# LRPPRC – Leucine rich pentatricopeptide repeat containing in Felis catus

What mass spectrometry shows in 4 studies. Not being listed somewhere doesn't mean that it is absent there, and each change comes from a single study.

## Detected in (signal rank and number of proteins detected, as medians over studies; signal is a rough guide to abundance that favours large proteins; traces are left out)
* renal cortex: #62 of 2600 (1 study)
* renal medulla: #160 of 2400 (1 study)
* heart: #260 of 530 (1 study)
* oocytes: #1100 of 3200 (1 study)
* skeletal muscle: #1300 of 2100 (1 study)